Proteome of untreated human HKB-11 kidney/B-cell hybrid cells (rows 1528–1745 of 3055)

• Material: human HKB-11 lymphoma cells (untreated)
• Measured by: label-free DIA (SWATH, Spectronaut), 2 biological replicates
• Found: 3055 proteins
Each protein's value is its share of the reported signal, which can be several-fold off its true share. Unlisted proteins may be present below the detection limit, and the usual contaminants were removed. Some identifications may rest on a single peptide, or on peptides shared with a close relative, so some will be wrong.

1528. STAG2 [Q8N3U4]: 77 ppm
1529. PRPS2 [P11908]: 77 ppm
1530. LIG3 [P49916]: 76 ppm
1531. KPNA6 [O60684]: 76 ppm
1532. EXOSC4 [Q9NPD3]: 76 ppm
1533. PEF1 [Q9UBV8]: 76 ppm
1534. UBFD1 [O14562]: 76 ppm
1535. DIP2A [Q14689]: 76 ppm
1536. GMPPB [Q9Y5P6]: 76 ppm
1537. PRPF6 [O94906]: 76 ppm
1538. NUP88 [Q99567]: 76 ppm
1539. MLEC [Q14165]: 76 ppm
1540. SSNA1 [O43805]: 75 ppm
1541. SRRM1 [Q8IYB3]: 75 ppm
1542. SPC24 [Q8NBT2]: 75 ppm
1543. POLR2L [P62875]: 75 ppm
1544. RAVER1 [Q8IY67]: 75 ppm
1545. LGALS1 [P09382]: 75 ppm
1546. RCN1 [Q15293]: 75 ppm
1547. TMEM70 [Q9BUB7]: 75 ppm
1548. BCAT2 [O15382]: 75 ppm
1549. TOMM22 [Q9NS69]: 75 ppm
1550. TFRC [P02786]: 75 ppm
1551. EIF4EBP1 [Q13541]: 75 ppm
1552. CLINT1 [Q14677]: 75 ppm
1553. SCRN1 [Q12765]: 75 ppm
1554. LSM12 [Q3MHD2]: 74 ppm
1555. ECPAS [Q5VYK3]: 74 ppm
1556. COPS7A [Q9UBW8]: 74 ppm
1557. RHOG [P84095]: 74 ppm
1558. PTPA [Q15257]: 74 ppm
1559. CHMP1B [Q7LBR1]: 74 ppm
1560. ARHGEF7 [Q14155]: 74 ppm
1561. TLE3 [Q04726]: 74 ppm
1562. YTHDF3 [Q7Z739]: 74 ppm
1563. NHERF1 [O14745]: 73 ppm
1564. ELP1 [O95163]: 73 ppm
1565. FMR1 [Q06787]: 73 ppm
1566. CPD [O75976]: 73 ppm
1567. RPS6KA3 [P51812]: 73 ppm
1568. ACAA2 [P42765]: 73 ppm
1569. HACD3 [Q9P035]: 73 ppm
1570. PRCP [P42785]: 73 ppm
1571. NCSTN [Q92542]: 73 ppm
1572. S100A8 [P05109]: 73 ppm, found in 1 of 2
1573. LAMTOR3 [Q9UHA4]: 73 ppm
1574. ABRACL [Q9P1F3]: 73 ppm
1575. VDAC3 [Q9Y277]: 73 ppm
1576. ACADM [P11310]: 73 ppm
1577. STX7 [O15400]: 73 ppm
1578. CSTF1 [Q05048]: 73 ppm
1579. GCSH [P23434]: 73 ppm
1580. KPNA4 [O00629]: 73 ppm
1581. KPNA1 [P52294]: 72 ppm
1582. NT5DC2 [Q9H857]: 72 ppm
1583. MRPL54 [Q6P161]: 72 ppm
1584. AK3 [Q9UIJ7]: 72 ppm
1585. MIEN1 [Q9BRT3]: 72 ppm
1586. TYMS [P04818]: 72 ppm
1587. RRP15 [Q9Y3B9]: 72 ppm
1588. MCMBP [Q9BTE3]: 72 ppm
1589. SMAP1 [Q8IYB5]: 72 ppm
1590. MRPL50 [Q8N5N7]: 72 ppm
1591. SH3GLB1 [Q9Y371]: 72 ppm
1592. ARL2 [P36404]: 72 ppm
1593. TXN2 [Q99757]: 72 ppm
1594. NSDHL [Q15738]: 72 ppm
1595. DDX18 [Q9NVP1]: 71 ppm
1596. DDX50 [Q9BQ39]: 71 ppm
1597. ACADSB [P45954]: 71 ppm
1598. ARMT1 [Q9H993]: 71 ppm
1599. SNW1 [Q13573]: 71 ppm
1600. GNAS [P63092]: 71 ppm
1601. DBN1 [Q16643]: 71 ppm
1602. QTRT1 [Q9BXR0]: 70 ppm
1603. DYNC1LI2 [O43237]: 70 ppm
1604. UCK2 [Q9BZX2]: 70 ppm
1605. LUC7L3 [O95232]: 70 ppm
1606. CASP7 [P55210]: 70 ppm
1607. TXNDC9 [O14530]: 70 ppm
1608. ZMPSTE24 [O75844]: 70 ppm
1609. MRPL21 [Q7Z2W9]: 70 ppm
1610. MMUT [P22033]: 70 ppm
1611. GPX1 [P07203]: 70 ppm
1612. SMARCE1 [Q969G3]: 70 ppm
1613. MRPL22 [Q9NWU5]: 70 ppm
1614. WDR82 [Q6UXN9]: 70 ppm
1615. TMOD3 [Q9NYL9]: 70 ppm
1616. YY1 [P25490]: 69 ppm
1617. ACTN1 [P12814]: 69 ppm
1618. GCLM [P48507]: 69 ppm
1619. ALDH7A1 [P49419]: 69 ppm
1620. NDUFAF2 [Q8N183]: 69 ppm
1621. CAST [P20810]: 69 ppm
1622. NOL7 [Q9UMY1]: 69 ppm
1623. C3 [P01024]: 69 ppm
1624. ASAH1 [Q13510]: 69 ppm
1625. VPS25 [Q9BRG1]: 69 ppm
1626. CUL2 [Q13617]: 69 ppm
1627. PUS1 [Q9Y606]: 69 ppm
1628. HM13 [Q8TCT9]: 69 ppm
1629. DPM3 [Q9P2X0]: 69 ppm
1630. UBE2S [Q16763]: 69 ppm
1631. GNPDA1 [P46926]: 69 ppm
1632. LYPLA2 [O95372]: 68 ppm
1633. SPCS1 [Q9Y6A9]: 68 ppm
1634. CIP2A [Q8TCG1]: 68 ppm
1635. MYBBP1A [Q9BQG0]: 68 ppm
1636. LMNA [P02545]: 68 ppm
1637. SLC16A1 [P53985]: 68 ppm
1638. PPP2R5C [Q13362]: 68 ppm
1639. MRPL11 [Q9Y3B7]: 68 ppm
1640. KYAT3 [Q6YP21]: 68 ppm
1641. CAB39 [Q9Y376]: 68 ppm
1642. LARP7 [Q4G0J3]: 68 ppm
1643. CSK [P41240]: 68 ppm
1644. LSM14A [Q8ND56]: 68 ppm
1645. CAPN1 [P07384]: 68 ppm
1646. TIMM9 [Q9Y5J7]: 68 ppm
1647. TMEM104 [Q8NE00]: 67 ppm, found in 1 of 2
1648. ATP6V1E1 [P36543]: 67 ppm
1649. PRPF31 [Q8WWY3]: 67 ppm
1650. NUDCD1 [Q96RS6]: 67 ppm
1651. ERLIN2 [O94905]: 67 ppm
1652. NOB1 [Q9ULX3]: 67 ppm
1653. RNPEP [Q9H4A4]: 67 ppm
1654. EDC4 [Q6P2E9]: 67 ppm
1655. MOGS [Q13724]: 67 ppm
1656. FKBP8 [Q14318]: 67 ppm
1657. TMED1 [Q13445]: 67 ppm
1658. KRT8 [P05787]: 67 ppm
1659. CFB [P00751]: 66 ppm
1660. PNPT1 [Q8TCS8]: 66 ppm
1661. PDXP [Q96GD0]: 66 ppm
1662. DRAP1 [Q14919]: 66 ppm
1663. VMA21 [Q3ZAQ7]: 66 ppm
1664. THOC2 [Q8NI27]: 66 ppm
1665. CHMP2B [Q9UQN3]: 66 ppm
1666. AK1 [P00568]: 66 ppm
1667. TRA2A [Q13595]: 66 ppm
1668. DNAAF5 [Q86Y56]: 66 ppm
1669. DUSP3 [P51452]: 66 ppm
1670. SERF2 [P84101]: 66 ppm
1671. SNAP23 [O00161]: 66 ppm
1672. PIR [O00625]: 66 ppm
1673. CNN3 [Q15417]: 66 ppm
1674. EIF2AK2 [P19525]: 66 ppm
1675. CSNK2A2 [P19784]: 66 ppm
1676. NPM3 [O75607]: 66 ppm
1677. NUP62 [P37198]: 66 ppm
1678. MARK1 [Q9P0L2]: 66 ppm
1679. C4A [P0C0L4]: 66 ppm
1680. GLYR1 [Q49A26]: 65 ppm
1681. RABL6 [Q3YEC7]: 65 ppm
1682. HGH1 [Q9BTY7]: 65 ppm
1683. NDUFB4 [O95168]: 65 ppm
1684. LRPAP1 [P30533]: 65 ppm
1685. PLOD1 [Q02809]: 65 ppm
1686. HDHD5 [Q9BXW7]: 65 ppm
1687. PPT1 [P50897]: 65 ppm
1688. NDUFS2 [O75306]: 65 ppm
1689. TXLNG [Q9NUQ3]: 65 ppm
1690. CORO1B [Q9BR76]: 65 ppm
1691. BAG6 [P46379]: 64 ppm
1692. PLEC [Q15149]: 64 ppm
1693. ATP6V1D [Q9Y5K8]: 64 ppm
1694. LARP4B [Q92615]: 64 ppm
1695. HEXB [P07686]: 64 ppm
1696. CKAP2 [Q8WWK9]: 64 ppm
1697. CAPZA2 [P47755]: 64 ppm
1698. GYG1 [P46976]: 64 ppm
1699. LTV1 [Q96GA3]: 64 ppm
1700. TM9SF3 [Q9HD45]: 64 ppm
1701. PPP1R2 [P41236]: 64 ppm
1702. RRAS2 [P62070]: 64 ppm
1703. VPS4A [Q9UN37]: 64 ppm
1704. MRPS23 [Q9Y3D9]: 64 ppm
1705. PEX19 [P40855]: 63 ppm
1706. NOMO3/NOMO1/NOMO2 [P69849]: 63 ppm
1707. AP3S1 [Q92572]: 63 ppm
1708. GNPNAT1 [Q96EK6]: 63 ppm
1709. CLPB [Q9H078]: 63 ppm
1710. PEA15 [Q15121]: 63 ppm
1711. SMARCD2 [Q92925]: 63 ppm
1712. HDGFL3 [Q9Y3E1]: 63 ppm
1713. SRPK1 [Q96SB4]: 63 ppm
1714. THOP1 [P52888]: 63 ppm
1715. AUH [Q13825]: 63 ppm
1716. TMEM33 [P57088]: 63 ppm
1717. NCAPD2 [Q15021]: 63 ppm
1718. FTSJ3 [Q8IY81]: 63 ppm
1719. IFT25 [Q9Y547]: 63 ppm
1720. RRS1 [Q15050]: 63 ppm
1721. CCNB1 [P14635]: 63 ppm
1722. FIS1 [Q9Y3D6]: 63 ppm
1723. DAP3 [P51398]: 63 ppm
1724. NOP16 [Q9Y3C1]: 63 ppm
1725. NCAPG [Q9BPX3]: 62 ppm
1726. RAP1A [P62834]: 62 ppm
1727. NDUFA5 [Q16718]: 62 ppm
1728. CHTOP [Q9Y3Y2]: 62 ppm
1729. SART3 [Q15020]: 62 ppm
1730. ATP6V1C1 [P21283]: 62 ppm
1731. NDUFA8 [P51970]: 62 ppm
1732. USP39 [Q53GS9]: 62 ppm
1733. CZIB [Q9NWV4]: 62 ppm
1734. CWC15 [Q9P013]: 62 ppm
1735. DCK [P27707]: 62 ppm
1736. DCAF7 [P61962]: 62 ppm
1737. BRD4 [O60885]: 61 ppm
1738. BPNT2 [Q9NX62]: 61 ppm
1739. DDX23 [Q9BUQ8]: 61 ppm
1740. RBM26 [Q5T8P6]: 61 ppm
1741. ANP32E [Q9BTT0]: 61 ppm
1742. MRPL45 [Q9BRJ2]: 61 ppm
1743. TIMM23 [O14925]: 61 ppm
1744. GSPT2 [Q8IYD1]: 61 ppm
1745. SLC3A2 [P08195]: 61 ppm